== FZD2 Frizzled class receptor 2 in Chlorocebus sabaeus ==

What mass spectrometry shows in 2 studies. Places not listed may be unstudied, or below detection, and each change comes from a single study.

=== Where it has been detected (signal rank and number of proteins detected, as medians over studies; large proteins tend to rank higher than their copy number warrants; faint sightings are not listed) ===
- Vero E6 cells — rank 3700 of 6100 (1 study)
- Vero E6 cells (Chlorocebus sabaeus with Severe acute respiratory syndrome coronavirus 2) — rank 4000 of 6100 (1 study)
- COS-7 cells — rank 5100 of 7900 (1 study)